**Gallus gallus Acyl-CoA-binding domain-containing protein 6 (ACBD6)**

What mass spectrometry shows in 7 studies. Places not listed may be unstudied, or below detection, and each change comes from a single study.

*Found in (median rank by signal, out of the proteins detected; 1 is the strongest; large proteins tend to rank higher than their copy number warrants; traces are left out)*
* DT40 cells	#1300 of 6100 (1 study)
* midbrain	#1500 of 5800 (1 study)
* brain	#2100 of 6300 (1 study)
* bursa of Fabricius (Gallus gallus with Reticuloendotheliosis virus)	#2000 of 5600 (1 study)
* embryonic fibroblasts	#1400 of 2300 (1 study)
* chondrogenic micromass culture	#2700 of 5900 (1 study)
* liver	#3700 of 5300 (1 study)

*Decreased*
* day 15 vs day 1 of chondrogenic culture, in chondrogenic micromass cultures from chicken embryonic limb bud chondroprogenitor cells: 3.1× (n=3)
* day 6 vs day 1 of chondrogenic culture, in chondrogenic micromass cultures from chicken embryonic limb bud chondroprogenitor cells: 2× (n=3)